**C1QTNF7, Complement C1q tumor necrosis factor-related protein 7, Homo sapiens [Q9BXJ2]**

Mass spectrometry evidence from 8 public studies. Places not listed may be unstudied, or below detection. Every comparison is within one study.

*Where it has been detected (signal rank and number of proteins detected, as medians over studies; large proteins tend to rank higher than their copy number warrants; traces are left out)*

  chorionic villi; no. 500 of 1500 (1 study)
  temporal artery; no. 1100 of 4200 (1 study)
  anus; no. 1200 of 2600 (1 study)
  occipital artery; no. 1700 of 4200 (1 study)
  thoracic aorta; no. 2400 of 6800 (1 study)
  carotid atherosclerotic plaque; no. 2900 of 4400 (1 study)
  skin; no. 3400 of 5200 (1 study)

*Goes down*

  insoluble ECM fraction of human lung tissue | idiopathic pulmonary fibrosis vs non-ILD control | 9.8× (n=5)
  early-stage non-small cell lung cancer tumours | large cell carcinoma vs adenocarcinoma | 1.5× (n=22)